Title: Proteins of mitochondria isolated from sham-operated mouse hearts (1 to 296 of 592)

Mitochondria were isolated from the hearts of adult mice that had a sham operation, the control for transverse aortic constriction surgery. The mitochondrial proteins were digested with trypsin and measured by label-free mass spectrometry. Heart muscle relies heavily on mitochondrial oxidative phosphorylation, fuelled mainly by fatty acids, to meet its energy demand.

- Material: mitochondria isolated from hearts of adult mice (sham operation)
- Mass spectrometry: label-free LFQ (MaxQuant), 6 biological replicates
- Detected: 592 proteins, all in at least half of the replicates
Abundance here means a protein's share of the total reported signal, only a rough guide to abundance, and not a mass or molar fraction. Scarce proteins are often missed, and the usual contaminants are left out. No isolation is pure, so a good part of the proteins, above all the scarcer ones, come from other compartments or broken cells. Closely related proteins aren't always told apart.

- Atp5f1b, ATP synthase F(1) complex catalytic subunit beta, mitochondrial [P56480] [3.9%]
- Cox5a, Cytochrome c oxidase subunit 5A, mitochondrial [P12787] [3.2%]
- Slc25a4, ADP/ATP translocase 1 [P48962] [3.2%]
- Atp5f1a, ATP synthase F(1) complex subunit alpha, mitochondrial [Q03265] [2.9%]
- Idh2, Isocitrate dehydrogenase [NADP], mitochondrial [P54071] [2.7%]
- Mdh2, Malate dehydrogenase, mitochondrial [P08249] [2.5%]
- Aco2, Aconitate hydratase, mitochondrial [Q99KI0] [1.9%]
- Atp5po, ATP synthase peripheral stalk subunit OSCP, mitochondrial [Q9DB20] [1.5%]
- Hadha, Trifunctional enzyme subunit alpha, mitochondrial [Q8BMS1] [1.5%]
- Cox6a2, Cytochrome c oxidase subunit 6A2, mitochondrial [P43023] [1.3%]
- Cox4i1, Cytochrome c oxidase subunit 4 isoform 1, mitochondrial [P19783] [1.3%]
- Mtco2, Cytochrome c oxidase subunit 2 [P00405] [1.3%]
- Slc25a3, Solute carrier family 25 member 3 [Q8VEM8] [1.2%]
- Atp5pd, ATP synthase peripheral stalk subunit d, mitochondrial [Q9DCX2] [1.2%]
- Etfb, Electron transfer flavoprotein subunit beta [Q9DCW4] [1.2%]
- Atp5f1d, ATP synthase F(1) complex subunit delta, mitochondrial [Q9D3D9] [1.2%]
- Atp5f1c, ATP synthase F(1) complex subunit gamma, mitochondrial [Q91VR2] [1.2%]
- Cox7a1, Cytochrome c oxidase subunit 7A1, mitochondrial [P56392] [1.2%]
- Acaa2, 3-ketoacyl-CoA thiolase, mitochondrial [Q8BWT1] [1.1%]
- Cox5b, Cytochrome c oxidase subunit 5B, mitochondrial [P19536] [1.1%]
- Ckmt2, Creatine kinase S-type, mitochondrial [Q6P8J7] [1.1%]
- Got2, Aspartate aminotransferase, mitochondrial [P05202] [1.1%]
- Uqcrfs1, Cytochrome b-c1 complex subunit Rieske, mitochondrial [Q9CR68] [1.1%]
- Uqcrc2, Cytochrome b-c1 complex subunit 2, mitochondrial [Q9DB77] [1%]
- Atp5pb, ATP synthase peripheral stalk subunit b, mitochondrial [Q9CQQ7] [1%]
- Uqcrc1, Cytochrome b-c1 complex subunit 1, mitochondrial [Q9CZ13] [1%]
- Cs, Citrate synthase, mitochondrial [Q9CZU6] [1%]
- Uqcrh, Cytochrome b-c1 complex subunit 6, mitochondrial [P99028] [0.99%]
- Acat1, Acetyl-CoA acetyltransferase, mitochondrial [Q8QZT1] [0.97%]
- Mtatp8, ATP synthase F(0) complex subunit 8 [P03930] [0.96%]
- Atp5pf, ATP synthase peripheral stalk subunit F6, mitochondrial [P97450] [0.94%]
- Etfa, Electron transfer flavoprotein subunit alpha, mitochondrial [Q99LC5] [0.93%]
- Cyc1, Cytochrome c1, heme protein, mitochondrial [Q9D0M3] [0.93%]
- Hadhb, Trifunctional enzyme subunit beta, mitochondrial [Q99JY0] [0.92%]
- Acadm, Medium-chain specific acyl-CoA dehydrogenase, mitochondrial [P45952] [0.81%]
- Slc25a5, ADP/ATP translocase 2 [P51881] [0.81%]
- Cox6c, Cytochrome c oxidase subunit 6C [Q9CPQ1] [0.8%]
- Cycs, Cytochrome c, somatic [P62897] [0.76%]
- Sucla2, Succinate--CoA ligase [ADP-forming] subunit beta, mitochondrial [Q9Z2I9] [0.74%]
- Ndufa4, Cytochrome c oxidase subunit NDUFA4 [Q62425] [0.74%]
- Ndufa8, NADH dehydrogenase [ubiquinone] 1 alpha subcomplex subunit 8 [Q9DCJ5] [0.73%]
- Hadh, Hydroxyacyl-coenzyme A dehydrogenase, mitochondrial [Q61425] [0.7%]
- Cox6b1, Cytochrome c oxidase subunit 6B1 [P56391] [0.7%]
- Sdha, Succinate dehydrogenase [ubiquinone] flavoprotein subunit, mitochondrial [Q8K2B3] [0.68%]
- Atp5mf, ATP synthase F(0) complex subunit f, mitochondrial [P56135] [0.65%]
- Nnt, NAD(P) transhydrogenase, mitochondrial [Q61941] [0.6%]
- Uqcr10, Cytochrome b-c1 complex subunit 9 [Q8R1I1] [0.59%]
- Decr1, 2,4-dienoyl-CoA reductase [(3E)-enoyl-CoA-producing], mitochondrial [Q9CQ62] [0.59%]
- Eci1, Enoyl-CoA delta isomerase 1, mitochondrial [P42125] [0.58%]
- Ndufs6, NADH dehydrogenase [ubiquinone] iron-sulfur protein 6, mitochondrial [P52503] [0.58%]
- Idh3a, Isocitrate dehydrogenase [NAD] subunit alpha, mitochondrial [Q9D6R2] [0.58%]
- Atp5me, ATP synthase F(0) complex subunit e, mitochondrial [Q06185] [0.56%]
- Acadl, Long-chain specific acyl-CoA dehydrogenase, mitochondrial [P51174] [0.55%]
- Dlat, Dihydrolipoyllysine-residue acetyltransferase component of pyruvate dehydrogenase complex, mitochondrial [Q8BMF4] [0.54%]
- Ndufv2, NADH dehydrogenase [ubiquinone] flavoprotein 2, mitochondrial [Q9D6J6] [0.53%]
- Suclg1, Succinate--CoA ligase [ADP/GDP-forming] subunit alpha, mitochondrial [Q9WUM5] [0.51%]
- Acadvl, Very long-chain specific acyl-CoA dehydrogenase, mitochondrial [P50544] [0.5%]
- Ndufv1, NADH dehydrogenase [ubiquinone] flavoprotein 1, mitochondrial [Q91YT0] [0.48%]
- Ndufb4, NADH dehydrogenase [ubiquinone] 1 beta subcomplex subunit 4 [Q9CQC7] [0.46%]
- Uqcrq, Cytochrome b-c1 complex subunit 8 [Q9CQ69] [0.46%]
- Actc1, Actin, alpha cardiac muscle 1 [P68033] [0.45%]
- Dld, Dihydrolipoyl dehydrogenase, mitochondrial [O08749] [0.45%]
- Nipsnap2, Protein NipSnap homolog 2 [O55126] [0.44%]
- Ndufs1, NADH-ubiquinone oxidoreductase 75 kDa subunit, mitochondrial [Q91VD9] [0.43%]
- Pdha1, Pyruvate dehydrogenase E1 component subunit alpha, somatic form, mitochondrial [P35486] [0.43%]
- Prdx3, Thioredoxin-dependent peroxide reductase, mitochondrial [P20108] [0.41%]
- Ndufv3, NADH dehydrogenase [ubiquinone] flavoprotein 3, mitochondrial [Q8BK30] [0.41%]
- Pdhb, Pyruvate dehydrogenase E1 component subunit beta, mitochondrial [Q9D051] [0.41%]
- Echs1, Enoyl-CoA hydratase, mitochondrial [Q8BH95] [0.41%]
- Cox7c, Cytochrome c oxidase subunit 7C, mitochondrial [P17665] [0.41%]
- Ogdh, 2-oxoglutarate dehydrogenase complex component E1 [Q60597] [0.4%]
- Uqcrb, Cytochrome b-c1 complex subunit 7 [Q9D855] [0.39%]
- Sdhb, Succinate dehydrogenase [ubiquinone] iron-sulfur subunit, mitochondrial [Q9CQA3] [0.37%]
- Ndufb5, NADH dehydrogenase [ubiquinone] 1 beta subcomplex subunit 5, mitochondrial [Q9CQH3] [0.37%]
- Gatd3, Glutamine amidotransferase-like class 1 domain-containing protein 3, mitochondrial [Q9D172] [0.37%]
- Sod2, Superoxide dismutase [Mn], mitochondrial [P09671] [0.37%]
- Vdac1, Non-selective voltage-gated ion channel VDAC1 [Q60932] [0.36%]
- Acot13, Acyl-coenzyme A thioesterase 13 [Q9CQR4] [0.36%]
- Etfdh, Electron transfer flavoprotein-ubiquinone oxidoreductase, mitochondrial [Q921G7] [0.36%]
- Ndufa13, NADH dehydrogenase [ubiquinone] 1 alpha subcomplex subunit 13 [Q9ERS2] [0.36%]
- Ech1, Delta(3,5)-Delta(2,4)-dienoyl-CoA isomerase, mitochondrial [O35459] [0.36%]
- Ndufs3, NADH dehydrogenase [ubiquinone] iron-sulfur protein 3, mitochondrial [Q9DCT2] [0.36%]
- Ndufa5, NADH dehydrogenase [ubiquinone] 1 alpha subcomplex subunit 5 [Q9CPP6] [0.34%]
- Fh, Fumarate hydratase, mitochondrial [P97807] [0.34%]
- Ndufb11, NADH dehydrogenase [ubiquinone] 1 beta subcomplex subunit 11, mitochondrial [O09111] [0.33%]
- Prdx5, Peroxiredoxin-5, mitochondrial [P99029] [0.33%]
- Ndufa10, NADH dehydrogenase [ubiquinone] 1 alpha subcomplex subunit 10, mitochondrial [Q99LC3] [0.32%]
- Atp5mg, ATP synthase F(0) complex subunit g, mitochondrial [Q9CPQ8] [0.32%]
- Idh3g, Isocitrate dehydrogenase [NAD] subunit gamma 1, mitochondrial [P70404] [0.32%]
- Ndufb3, NADH dehydrogenase [ubiquinone] 1 beta subcomplex subunit 3 [Q9CQZ6] [0.32%]
- Ndufc2, NADH dehydrogenase [ubiquinone] 1 subunit C2 [Q9CQ54] [0.32%]
- Atp5mk, ATP synthase F(0) complex subunit k, mitochondrial [Q78IK2] [0.31%]
- Ndufb10, NADH dehydrogenase [ubiquinone] 1 beta subcomplex subunit 10 [Q9DCS9] [0.31%]
- Ndufs2, NADH dehydrogenase [ubiquinone] iron-sulfur protein 2, mitochondrial [Q91WD5] [0.31%]
- Hspe1, 10 kDa heat shock protein, mitochondrial [Q64433] [0.31%]
- Ndufb9, NADH dehydrogenase [ubiquinone] 1 beta subcomplex subunit 9 [Q9CQJ8] [0.31%]
- Dlst, Dihydrolipoyllysine-residue succinyltransferase component of 2-oxoglutarate dehydrogenase complex, mitochondrial [Q9D2G2] [0.3%]
- Ndufb8, NADH dehydrogenase [ubiquinone] 1 beta subcomplex subunit 8, mitochondrial [Q9D6J5] [0.3%]
- Slc25a11, Mitochondrial 2-oxoglutarate/malate carrier protein [Q9CR62] [0.29%]
- Ndufb1, NADH dehydrogenase [ubiquinone] 1 beta subcomplex subunit 1 [P0DN34] [0.29%]
- Hspd1, 60 kDa heat shock protein, mitochondrial [P63038] [0.29%]
- Tufm, Elongation factor Tu, mitochondrial [Q8BFR5] [0.28%]
- Ndufa6, NADH dehydrogenase [ubiquinone] 1 alpha subcomplex subunit 6 [Q9CQZ5] [0.28%]
- Ndufa9, NADH dehydrogenase [ubiquinone] 1 alpha subcomplex subunit 9, mitochondrial [Q9DC69] [0.27%]
- Aldh6a1, Methylmalonate-semialdehyde/malonate-semialdehyde dehydrogenase [acylating], mitochondrial [Q9EQ20] [0.26%]
- Ivd, Isovaleryl-CoA dehydrogenase, mitochondrial [Q9JHI5] [0.25%]
- Coq9, Ubiquinone biosynthesis protein COQ9, mitochondrial [Q8K1Z0] [0.25%]
- Ndufs4, NADH dehydrogenase [ubiquinone] iron-sulfur protein 4, mitochondrial [Q9CXZ1] [0.24%]
- Ndufa2, NADH dehydrogenase [ubiquinone] 1 alpha subcomplex subunit 2 [Q9CQ75] [0.24%]
- Ndufa12, NADH dehydrogenase [ubiquinone] 1 alpha subcomplex subunit 12 [Q7TMF3] [0.24%]
- Vdac2, Non-selective voltage-gated ion channel VDAC2 [Q60930] [0.23%]
- Cpt2, Carnitine O-palmitoyltransferase 2, mitochondrial [P52825] [0.21%]
- Acads, Short-chain specific acyl-CoA dehydrogenase, mitochondrial [Q07417] [0.2%]
- Ndufa11, NADH dehydrogenase [ubiquinone] 1 alpha subcomplex subunit 11 [Q9D8B4] [0.2%]
- Bcat2, Branched-chain-amino-acid aminotransferase, mitochondrial [O35855] [0.19%]
- Immt, MICOS complex subunit Mic60 [Q8CAQ8] [0.19%]
- Ndufb2, NADH dehydrogenase [ubiquinone] 1 beta subcomplex subunit 2, mitochondrial [Q9CPU2] [0.18%]
- Chchd3, MICOS complex subunit Mic19 [Q9CRB9] [0.18%]
- Hspa9, Stress-70 protein, mitochondrial [P38647] [0.17%]
- Ndufa7, NADH dehydrogenase [ubiquinone] 1 alpha subcomplex subunit 7 [Q9Z1P6] [0.17%]
- Cox6a1, Cytochrome c oxidase subunit 6A1, mitochondrial [P43024] [0.17%]
- Acsl1, Long-chain-fatty-acid--CoA ligase 1 [P41216] [0.17%]
- Ndufs7, NADH dehydrogenase [ubiquinone] iron-sulfur protein 7, mitochondrial [Q9DC70] [0.17%]
- Cpt1b, Carnitine O-palmitoyltransferase 1, muscle isoform [Q924X2] [0.16%]
- Phb1, Prohibitin 1 [P67778] [0.16%]
- Oxct1, Succinyl-CoA:3-ketoacid coenzyme A transferase 1, mitochondrial [Q9D0K2] [0.15%]
- Ndufb7, NADH dehydrogenase [ubiquinone] 1 beta subcomplex subunit 7 [Q9CR61] [0.15%]
- Macrod1, ADP-ribose glycohydrolase MACROD1 [Q922B1] [0.15%]
- Ndufs8, NADH dehydrogenase [ubiquinone] iron-sulfur protein 8, mitochondrial [Q8K3J1] [0.15%]
- Fam162a, Protein FAM162A [Q9D6U8] [0.14%]
- Kgd4, Alpha-ketoglutarate dehydrogenase component 4 [Q9CQX8] [0.14%]
- Cisd1, CDGSH iron-sulfur domain-containing protein 1 [Q91WS0] [0.14%]
- Myh6, Myosin-6 [Q02566] [0.14%]
- Slc25a12, Electrogenic aspartate/glutamate antiporter SLC25A12, mitochondrial [Q8BH59] [0.13%]
- Phb2, Prohibitin-2 [O35129] [0.13%]
- Ndufs5, NADH dehydrogenase [ubiquinone] iron-sulfur protein 5 [Q99LY9] [0.13%]
- Hsd17b10, 3-hydroxyacyl-CoA dehydrogenase type-2 [O08756] [0.13%]
- C1qbp, Complement component 1 Q subcomponent-binding protein, mitochondrial [O35658] [0.12%]
- Crat, Carnitine O-acetyltransferase [P47934] [0.12%]
- Acot2/Acot1, Acyl-coenzyme A thioesterase 2, mitochondrial [Q9QYR9] [0.12%]
- Micos13, MICOS complex subunit MIC13 [Q8R404] [0.12%]
- Slc25a13, Electrogenic aspartate/glutamate antiporter SLC25A13, mitochondrial [Q9QXX4] [0.11%]
- Myl3, Myosin light chain 3 [P09542] [0.11%]
- Cox7a2, Cytochrome c oxidase subunit 7A2, mitochondrial [P48771] [0.11%]
- Myl2, Myosin regulatory light chain 2, ventricular/cardiac muscle isoform [P51667] [0.11%]
- Ndufa3, NADH dehydrogenase [ubiquinone] 1 alpha subcomplex subunit 3 [Q9CQ91] [0.11%]
- Atp2a2, Sarcoplasmic/endoplasmic reticulum calcium ATPase 2 [O55143] [0.1%]
- Coq8a, Atypical kinase COQ8A, mitochondrial [Q60936] [0.1%]
- Dhrs4, Dehydrogenase/reductase SDR family member 4 [Q99LB2] [0.1%]
- Apoo, MICOS complex subunit Mic26 [Q9DCZ4] [0.1%]
- Ndufb6, NADH dehydrogenase [ubiquinone] 1 beta subcomplex subunit 6 [Q3UIU2] [0.098%]
- Slc25a20, Mitochondrial carnitine/acylcarnitine carrier protein [Q9Z2Z6] [0.098%]
- Hibch, 3-hydroxyisobutyryl-CoA hydrolase, mitochondrial [Q8QZS1] [0.095%]
- Hsdl2, Hydroxysteroid dehydrogenase-like protein 2 [Q2TPA8] [0.095%]
- Sdhc, Succinate dehydrogenase cytochrome b560 subunit, mitochondrial [Q9CZB0] [0.095%]
- Atp5f1e, ATP synthase F(1) complex subunit epsilon, mitochondrial [P56382] [0.094%]
- Actb/Actg1, Actin, cytoplasmic 1 [P60710] [0.091%]
- Acss1, Acetyl-coenzyme A synthetase 2-like, mitochondrial [Q99NB1] [0.091%]
- Vdac3, Non-selective voltage-gated ion channel VDAC3 [Q60931] [0.089%]
- Mb, Myoglobin [P04247] [0.088%]
- Aldh2, Aldehyde dehydrogenase, mitochondrial [P47738] [0.086%]
- Bdh1, D-beta-hydroxybutyrate dehydrogenase, mitochondrial [Q80XN0] [0.086%]
- Hint2, Adenosine 5'-monophosphoramidase HINT2 [Q9D0S9] [0.086%]
- Ndufab1, Acyl carrier protein, mitochondrial [Q9CR21] [0.084%]
- Echdc2, Enoyl-CoA hydratase domain-containing protein 2, mitochondrial [Q3TLP5] [0.079%]
- Gstk1, Glutathione S-transferase kappa 1 [Q9DCM2] [0.079%]
- Pcca, Propionyl-CoA carboxylase alpha chain, mitochondrial [Q91ZA3] [0.078%]
- Aldh4a1, Delta-1-pyrroline-5-carboxylate dehydrogenase, mitochondrial [Q8CHT0] [0.076%]
- Hibadh, 3-hydroxyisobutyrate dehydrogenase, mitochondrial [Q99L13] [0.073%]
- Pdhx, Pyruvate dehydrogenase protein X component, mitochondrial [Q8BKZ9] [0.073%]
- Samm50, Sorting and assembly machinery component 50 homolog [Q8BGH2] [0.072%]
- Letm1, Mitochondrial proton/calcium exchanger protein [Q9Z2I0] [0.071%]
- Atp5mj, ATP synthase F(0) complex subunit j, mitochondrial [P56379] [0.07%]
- Mccc1, Methylcrotonoyl-CoA carboxylase subunit alpha, mitochondrial [Q99MR8] [0.07%]
- Acad10, Acyl-CoA dehydrogenase family member 10 [Q8K370] [0.069%]
- Scp2, Sterol carrier protein 2 [P32020] [0.066%]
- Pdpr, Pyruvate dehydrogenase phosphatase regulatory subunit, mitochondrial [Q7TSQ8] [0.065%]
- Isoc2a, Isochorismatase domain-containing protein 2A [P85094] [0.064%]
- Fahd2a, Oxaloacetate tautomerase Fahd2a, mitochondrial [Q3TC72] [0.064%]
- Pccb, Propionyl-CoA carboxylase beta chain, mitochondrial [Q99MN9] [0.063%]
- Apool, MICOS complex subunit Mic27 [Q78IK4] [0.062%]
- Dbt, Lipoamide acyltransferase component of branched-chain alpha-keto acid dehydrogenase complex, mitochondrial [P53395] [0.062%]
- Auh, Methylglutaconyl-CoA hydratase, mitochondrial [Q9JLZ3] [0.061%]
- Aifm1, Apoptosis-inducing factor 1, mitochondrial [Q9Z0X1] [0.06%]
- Lrpprc, Leucine-rich PPR motif-containing protein, mitochondrial [Q6PB66] [0.056%]
- Eci2, Enoyl-CoA delta isomerase 2 [Q9WUR2] [0.055%]
- Ctsd, Cathepsin D [P18242] [0.055%]
- Mtx2, Metaxin-2 [O88441] [0.054%]
- Grpel1, GrpE protein homolog 1, mitochondrial [Q99LP6] [0.053%]
- Lonp1, Lon protease homolog, mitochondrial [Q8CGK3] [0.053%]
- Alb, Albumin [P07724] [0.051%]
- Glud1, Glutamate dehydrogenase 1, mitochondrial [P26443] [0.05%]
- Mccc2, Methylcrotonoyl-CoA carboxylase beta chain, mitochondrial [Q3ULD5] [0.049%]
- Clybl, Citramalyl-CoA lyase, mitochondrial [Q8R4N0] [0.048%]
- Ppif, Peptidyl-prolyl cis-trans isomerase F, mitochondrial [Q99KR7] [0.048%]
- Mtch2, Mitochondrial carrier homolog 2 [Q791V5] [0.047%]
- Casq2, Calsequestrin-2 [O09161] [0.047%]
- Bckdhb, 2-oxoisovalerate dehydrogenase subunit beta, mitochondrial [Q6P3A8] [0.047%]
- Mtnd4, NADH-ubiquinone oxidoreductase chain 4 [P03911] [0.046%]
- Ttn, Titin [A2ASS6] [0.045%]
- Chchd2, Coiled-coil-helix-coiled-coil-helix domain-containing protein 2 [Q9D1L0] [0.044%]
- Mpc2, Mitochondrial pyruvate carrier 2 [Q9D023] [0.044%]
- Acadsb, Short/branched chain specific acyl-CoA dehydrogenase, mitochondrial [Q9DBL1] [0.043%]
- Ppa2, Inorganic pyrophosphatase 2, mitochondrial [Q91VM9] [0.042%]
- Mpc1, Mitochondrial pyruvate carrier 1 [P63030] [0.042%]
- Srl, Sarcalumenin [Q7TQ48] [0.041%]
- Timm44, Mitochondrial import inner membrane translocase subunit TIM44 [O35857] [0.041%]
- Tsfm, Elongation factor Ts, mitochondrial [Q9CZR8] [0.041%]
- Hsd17b8, (3R)-3-hydroxyacyl-CoA dehydrogenase [P50171] [0.04%]
- Bckdha, 2-oxoisovalerate dehydrogenase subunit alpha, mitochondrial [P50136] [0.04%]
- Cd36, Platelet glycoprotein 4 [Q08857] [0.04%]
- Fabp3, Fatty acid-binding protein, heart [P11404] [0.039%]
- Gcdh, Glutaryl-CoA dehydrogenase, mitochondrial [Q60759] [0.039%]
- Opa1, Dynamin-like GTPase OPA1, mitochondrial [P58281] [0.038%]
- Aldh5a1, Succinate-semialdehyde dehydrogenase, mitochondrial [Q8BWF0] [0.038%]
- Coq3, Ubiquinone biosynthesis O-methyltransferase, mitochondrial [Q8BMS4] [0.037%]
- Mtfp1, Mitochondrial fission process protein 1 [Q9CRB8] [0.035%]
- Ak2, Adenylate kinase 2, mitochondrial [Q9WTP6] [0.034%]
- Acad9, Complex I assembly factor ACAD9, mitochondrial [Q8JZN5] [0.034%]
- Oat, Ornithine aminotransferase, mitochondrial [P29758] [0.034%]
- Suclg2, Succinate--CoA ligase [GDP-forming] subunit beta, mitochondrial [Q9Z2I8] [0.034%]
- Mcee, Methylmalonyl-CoA epimerase, mitochondrial [Q9D1I5] [0.034%]
- Ethe1, Persulfide dioxygenase ETHE1, mitochondrial [Q9DCM0] [0.033%]
- Coq6, Ubiquinone biosynthesis monooxygenase COQ6, mitochondrial [Q8R1S0] [0.033%]
- Vwa8, von Willebrand factor A domain-containing protein 8 [Q8CC88] [0.033%]
- Timm9, Mitochondrial import inner membrane translocase subunit Tim9 [Q9WV98] [0.033%]
- Spryd4, SPRY domain-containing protein 4 [Q91WK1] [0.032%]
- Ptges2, Prostaglandin E synthase 2 [Q8BWM0] [0.032%]
- Hist1h2ap/Hist1h2ao/Hist1h2an/…, Histone H2A type 1-P [C0HKE9] [0.032%]
- Cbr4, 3-oxoacyl-[acyl-carrier-protein] reductase [Q91VT4] [0.032%]
- Ak4, Adenylate kinase 4, mitochondrial [Q9WUR9] [0.032%]
- Mmut, Methylmalonyl-CoA mutase, mitochondrial [P16332] [0.032%]
- Bphl, Serine hydrolase BPHL [Q8R164] [0.032%]
- Pdk2, [Pyruvate dehydrogenase (acetyl-transferring)] kinase isozyme 2, mitochondrial [Q9JK42] [0.031%]
- Mlycd, Malonyl-CoA decarboxylase, mitochondrial [Q99J39] [0.031%]
- Psap, Prosaposin [Q61207] [0.03%]
- Adhfe1, Hydroxyacid-oxoacid transhydrogenase, mitochondrial [Q8R0N6] [0.03%]
- Taco1, Translational activator of cytochrome c oxidase 1 [Q8K0Z7] [0.03%]
- Oxnad1, Oxidoreductase NAD-binding domain-containing protein 1 [Q8VE38] [0.03%]
- Afg3l2, Mitochondrial inner membrane m-AAA protease component AFG3L2 [Q8JZQ2] [0.03%]
- Timm10, Mitochondrial import inner membrane translocase subunit Tim10 [P62073] [0.03%]
- Maob, Amine oxidase [flavin-containing] B [Q8BW75] [0.03%]
- Mtnd1, NADH-ubiquinone oxidoreductase chain 1 [P03888] [0.03%]
- Timm13, Mitochondrial import inner membrane translocase subunit Tim13 [P62075] [0.029%]
- Tmem143, Transmembrane protein 143 [Q8VD26] [0.029%]
- Aldoa, Fructose-bisphosphate aldolase A [P05064] [0.029%]
- Eef1a2, Elongation factor 1-alpha 2 [P62631] [0.028%]
- Coq7, NADPH-dependent 3-demethoxyubiquinone 3-hydroxylase, mitochondrial [P97478] [0.028%]
- Iars2, Isoleucine--tRNA ligase, mitochondrial [Q8BIJ6] [0.027%]
- Trap1, Heat shock protein 75 kDa, mitochondrial [Q9CQN1] [0.027%]
- Tmem65, Transmembrane protein 65 [Q4VAE3] [0.026%]
- Pmpca, Mitochondrial-processing peptidase subunit alpha [Q9DC61] [0.026%]
- Ephx2, Bifunctional epoxide hydrolase 2 [P34914] [0.026%]
- Ak3, GTP:AMP phosphotransferase AK3, mitochondrial [Q9WTP7] [0.026%]
- Mrpl12, Large ribosomal subunit protein bL12m [Q9DB15] [0.025%]
- Abhd11, sn-1-specific diacylglycerol lipase ABHD11 [Q8K4F5] [0.025%]
- Atp1b1, Sodium/potassium-transporting ATPase subunit beta-1 [P14094] [0.025%]
- Rtn4ip1, NAD(P)H oxidoreductase RTN4IP1, mitochondrial [Q924D0] [0.025%]
- Acad8, Isobutyryl-CoA dehydrogenase, mitochondrial [Q9D7B6] [0.024%]
- Glrx5, Glutaredoxin-related protein 5, mitochondrial [Q80Y14] [0.024%]
- Akr7a2, Aflatoxin B1 aldehyde reductase member 2 [Q8CG76] [0.024%]
- Cat, Catalase [P24270] [0.024%]
- Txn2, Thioredoxin, mitochondrial [P97493] [0.024%]
- Sirt5, NAD-dependent protein deacylase sirtuin-5, mitochondrial [Q8K2C6] [0.024%]
- Gfm1, Elongation factor G, mitochondrial [Q8K0D5] [0.023%]
- Txnrd2, Thioredoxin reductase 2, mitochondrial [Q9JLT4] [0.023%]
- Coq5, 2-methoxy-6-polyprenyl-1,4-benzoquinol methylase, mitochondrial [Q9CXI0] [0.023%]
- Cox17, Cytochrome c oxidase copper chaperone [P56394] [0.023%]
- Kyat3, Kynurenine--oxoglutarate transaminase 3 [Q71RI9] [0.023%]
- Gapdh, Glyceraldehyde-3-phosphate dehydrogenase [P16858] [0.022%]
- Park7, Parkinson disease protein 7 homolog [Q99LX0] [0.022%]
- Lap3, Cytosol aminopeptidase [Q9CPY7] [0.022%]
- Q8VE95, UPF0598 protein C8orf82 homolog [0.022%]
- Fahd1, Oxaloacetate tautomerase FAHD1, mitochondrial [Q8R0F8] [0.022%]
- Hk1, Hexokinase-1 [P17710] [0.021%]
- Slirp, SRA stem-loop-interacting RNA-binding protein, mitochondrial [Q9D8T7] [0.021%]
- Ptgr3, Prostaglandin reductase-3 [Q8BGC4] [0.021%]
- Akr1b8, Aldose reductase-related protein 2 [P45377] [0.021%]
- Pdk1, [Pyruvate dehydrogenase (acetyl-transferring)] kinase isozyme 1, mitochondrial [Q8BFP9] [0.021%]
- Nfu1, NFU1 iron-sulfur cluster scaffold homolog, mitochondrial [Q9QZ23] [0.02%]
- Ctsb, Cathepsin B [P10605] [0.02%]
- Mrrf, Ribosome-recycling factor, mitochondrial [Q9D6S7] [0.02%]
- Tfam, Transcription factor A, mitochondrial [P40630] [0.02%]
- Afg1l, AFG1-like ATPase [Q3V384] [0.02%]
- Timm50, Mitochondrial import inner membrane translocase subunit TIM50 [Q9D880] [0.02%]
- Tmem11, Transmembrane protein 11, mitochondrial [Q8BK08] [0.02%]
- Lamc1, Laminin subunit gamma-1 [P02468] [0.02%]
- Hk2, Hexokinase-2 [O08528] [0.02%]
- Acox1, Peroxisomal acyl-coenzyme A oxidase 1 [Q9R0H0] [0.019%]
- Rmdn1, Regulator of microtubule dynamics protein 1 [Q9DCV4] [0.019%]
- Naxe, NAD(P)H-hydrate epimerase [Q8K4Z3] [0.019%]
- Pc, Pyruvate carboxylase, mitochondrial [Q05920] [0.019%]
- Timm8a1, Mitochondrial import inner membrane translocase subunit Tim8 A [Q9WVA2] [0.019%]
- Lypla1, Acyl-protein thioesterase 1 [P97823] [0.019%]
- Isca2, Iron-sulfur cluster assembly 2 homolog, mitochondrial [Q9DCB8] [0.018%]
- Atp1a1, Sodium/potassium-transporting ATPase subunit alpha-1 [Q8VDN2] [0.018%]

The most abundant proteins are ATP synthase subunits, cytochrome c oxidase, the ADP/ATP translocase and citric acid cycle enzymes, along with fatty acid beta-oxidation enzymes such as the trifunctional enzyme and thiolase. Heart and muscle isoforms of cytochrome c oxidase subunits (Cox6a2, Cox7a1) and the sarcomeric mitochondrial creatine kinase Ckmt2 rank high, as expected for cardiac mitochondria.